**Danio rerio lama1 (Laminin A chain)**

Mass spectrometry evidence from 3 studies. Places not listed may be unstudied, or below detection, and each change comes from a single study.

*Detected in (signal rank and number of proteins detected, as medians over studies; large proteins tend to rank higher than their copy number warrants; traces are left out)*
• embryo [#2200 of 7700 (1 study)]
• larval trunk [#2900 of 5700 (1 study)]

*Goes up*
• day 14 (stationary phase) vs day 8 (exponential phase) [zebrafish PAC2 embryonic cell line cultured cells]: quantified only in day 14 (n=4)
• day 18 (early stationary phase) vs day 7 (mid-exponential phase) [zebrafish PAC2 embryonic cell line cultured cells]: 2.6-fold (n=3)